Mus musculus Edil3 (EGF-like repeat and discoidin I-like domain-containing protein 3)

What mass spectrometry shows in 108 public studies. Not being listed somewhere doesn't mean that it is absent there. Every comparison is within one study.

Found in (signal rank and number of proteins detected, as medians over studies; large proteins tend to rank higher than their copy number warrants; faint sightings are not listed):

- bone marrow-derived macrophages (Mus musculus with Mycobacterium avium)  rank 210 of 2100 (1 study)
- cultured hippocampal neurons  rank 300 of 4400 (1 study)
- primary neurons  rank 560 of 9200 (1 study)
- hippocampal neurons  rank 1000 of 7300 (2 studies, 750 to 1300)
- cortical neurons  rank 1000 of 4800 (8 studies, middle half 910 to 1200)
- NCU10K cells  rank 980 of 3600 (1 study)
- cortex  rank 1500 of 6700 (1 study)
- cortico-hippocampal neurons  rank 1300 of 3800 (1 study)
- fibroblasts  rank 2100 of 7900 (1 study)
- mast cells  rank 1900 of 6600 (1 study)
- nucleus pulposus  rank 1800 of 4300 (1 study)
- C2C12 myotubes  rank 2000 of 5300 (2 studies, 1500 to 2600)
- astrocytes  rank 2300 of 6200 (1 study)
- forebrain  rank 2600 of 7600 (1 study)
- dorsal root ganglion  rank 2700 of 7900 (3 studies, 2400 to 3400)
- spinal cord stem cell cultures  rank 3000 of 7700 (1 study)
- microglia  rank 2800 of 6700 (6 studies, 870 to 4500)
- mixed forebrain culture  rank 2000 of 3300 (1 study)
- cortical neurons (Mus musculus with West Nile virus)  rank 2600 of 4800 (1 study)
- sciatic nerve  rank 3300 of 7000 (3 studies, 3000 to 4600)
- cerebral cortex  rank 3400 of 7600 (2 studies, 2700 to 4100)
- thalamus  rank 3700 of 8800 (1 study)
- brain  rank 3300 of 6900 (13 studies, middle half 2700 to 3700)
- embryonic fibroblasts  rank 3000 of 5500 (4 studies, 1700 to 3800)
- calvarial osteoblasts  rank 3000 of 4800 (1 study)
- immortalized bone marrow-derived macrophages  rank 3000 of 4900 (1 study)
- prefrontal cortex  rank 3300 of 5600 (4 studies, 2800 to 3700)
- hippocampus  rank 3400 of 5800 (11 studies, middle half 2900 to 3700)
- cerebellum  rank 3700 of 6800 (2 studies, 3600 to 3800)
- striatum  rank 4000 of 7800 (3 studies, 2300 to 4300)
- corpus callosum  rank 3300 of 5100 (2 studies, 2800 to 3900)
- cancer-associated fibroblasts  rank 3500 of 5500 (1 study)
- retina  rank 4300 of 7300 (1 study)
- NIH-3T3 cells  rank 3800 of 5700 (1 study)
- hypothalamus  rank 4200 of 6700 (4 studies, 3700 to 4300)
- posterior presomitic mesoderm  rank 5000 of 7800 (1 study)
- C2C12 cells  rank 4800 of 7200 (1 study)
- anterior presomitic mesoderm  rank 5500 of 7800 (1 study)
- kidney  rank 6700 of 11000 (1 study)
- liver  rank 7100 of 11000 (1 study)

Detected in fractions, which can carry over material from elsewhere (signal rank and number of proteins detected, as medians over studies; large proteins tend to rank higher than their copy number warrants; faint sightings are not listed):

- B16-F1R2 cells, extracellular vesicles  rank 43 of 1500 (1 study)
- RAW264.7 osteoclast-like cells, extracellular vesicles  rank 50 of 610 (1 study)
- RAW264.7 cells, exosomes  rank 59 of 790 (1 study)
- MC3T3-E1 osteoblasts, extracellular vesicles  rank 72 of 650 (1 study)
- B16-F1 cells, extracellular vesicles  rank 130 of 1500 (1 study)
- B16-F10 cells, extracellular vesicles  rank 210 of 1400 (2 studies, 150 to 270)
- cerebellar neurons, axons  rank 280 of 1100 (1 study)
- cortical neuron soma, soma  rank 710 of 5800 (1 study)
- cortical neuron neurites, neurites  rank 650 of 4500 (1 study)
- cortical neurons, membranes  rank 500 of 1900 (1 study)
- 9091 pancreatic cancer cells, culture medium  rank 640 of 2700 (1 study)
- cancer-associated fibroblasts, culture medium  rank 750 of 3400 (1 study)
- MH-S cells, extracellular vesicles  rank 880 of 4300 (1 study)
- brain, extracellular vesicles  rank 1100 of 3700 (1 study)

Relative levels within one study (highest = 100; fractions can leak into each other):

- brain 100, kidney 31, liver 26
- dorsal root ganglion 100, dorsal spinal cord 82, sciatic nerve 79
- striatum 100, tectum 98, septum 85, hippocampus 57, down to cerebellum 40
- fractions of 4T1 cells: small extracellular vesicles 100, blebbisomes 82, motile vesicles 5, large extracellular vesicles 5, down to 2800 g pellet 3

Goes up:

- trametinib plus nintedanib (3 days) vs untreated, in secreted proteins in concentrated culture supernatant of mouse 9091 pancreatic cancer cells: 2.9× (n=3)
- trametinib plus nintedanib (7 days) vs untreated, in secreted proteins in concentrated culture supernatant of mouse 9091 pancreatic cancer cells: 3.9× (n=3)
- Fa2h knockout vs wild type, at 13 months of age, in myelin purified from brains of mice: 1.7× (n=3)
- APP transgenic vs wild type, both vehicle-treated, in cortical membrane fraction of female B6C3F1/J mice, reconstituted in peptidiscs: 2.1× (n=3)
- pexidartinib (PLX3397) microglia depletion vs untreated control, in cerebrospinal fluid of 3-month-old C57BL/6J mice: 1.7× (n=9)
- CYLD-deficient vs wild-type, day 4 of reprogramming, in mouse embryonic fibroblasts and early iPSC colonies during reprogramming with Yamanaka factors: 1.7× (n=3)
- LPS (12 h) vs untreated, in immortalised bone marrow-derived macrophages (iBMDM) from mice, control sgRNA: 1.8× (n=4)
- day 21 vs day 7 of osteogenic differentiation, in matrix vesicles isolated from extracellular matrix of MC3T3-E1 mouse osteoblast cultures: 2.4× (n=3)
- Cln3Δex7/8 homozygous vs control, at 3 months of age, in acutely isolated (CD11b MACS) microglia from mice: 3× (n=5)
- Mfn2 knockout vs control, at 8 weeks, in YFP-high sorted Purkinje neurons of mice: 2.3× (n=3)
- glutamatergic neuron-specific Fbxo7 knockout vs wild type, in synaptic membrane fraction from striatum of mice: 2.4× (n=3)

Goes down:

- 1 µM angiotensin II vs control, in small extracellular vesicles from mouse brain endothelial cells: 1.8× (n=3)
- day 3 vs day 0 of reprogramming, CYLD-deficient, in mouse embryonic fibroblasts and early iPSC colonies during reprogramming with Yamanaka factors: 1.9× (n=3)
- Coxiella burnetii infection vs uninfected, in extracellular vesicles from J774 mouse macrophage cultures: 1.6×
- IgE and IL-33 vs untreated, in cultured primary mouse mast cells: 1.6× (n=4)
- spared nerve injury vs sham surgery, 14 days after, in sciatic nerve of 4-week-old male mice: 1.6× (n=6)

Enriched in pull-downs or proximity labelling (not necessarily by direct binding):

- LysoTag lysosome IP vs mock IP, wild-type VPS35, in anti-HA pull-downs from immortalized mouse embryonic fibroblasts: 140× (n=6)
- LysoTag lysosome IP vs mock IP, VPS35 D620N, in anti-HA pull-downs from immortalized mouse embryonic fibroblasts: 49× (n=6)
- LysoTag lysosome IP vs mock IP, in anti-HA pull-downs from homozygous VPS35 D620N knock-in mouse embryonic fibroblasts: 11× (n=6)
- anti-IgLON5 antibody-induced IgLON5 cluster proximity labeling vs control IgG labeling, in primary hippocampal neurons from wild-type neonatal mice cultured to DIV12, biotinylated by antibody-guided proximity labeling: 5.6× (n=4)

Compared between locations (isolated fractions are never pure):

- MoVes vs small EVs, in extracellular vesicles from mouse 4T1 breast cancer cells: 17× lower (n=3)
- brain capillary fraction vs whole brain lysate, in Mus musculus: 2.9× lower (n=4)
- isolated brain endothelial cells vs full brain tissue, in Mus musculus: 2.1× lower (n=4)
- cranial vs spinal motor neurons, both untreated at 0 h, in Mus musculus: 2.4× lower (n=2)
- kidney vs brain, in Mus musculus: 3.3× lower (n=2)
- liver vs brain, in Mus musculus: 3.9× lower (n=2)